Oryza sativa rpl33 – Large ribosomal subunit protein bL33c [P0C457]

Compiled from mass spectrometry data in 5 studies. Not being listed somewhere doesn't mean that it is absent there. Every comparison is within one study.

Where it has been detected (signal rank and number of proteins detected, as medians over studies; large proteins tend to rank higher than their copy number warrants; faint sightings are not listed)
- leaf | no. 1400 of 6200 (3 studies, 570 to 1900)
- seedling | no. 1500 of 4200 (1 study)
- shoot (Oryza sativa with Rhizoctonia solani) | no. 2600 of 4300 (1 study)
- shoot | no. 2700 of 4300 (1 study)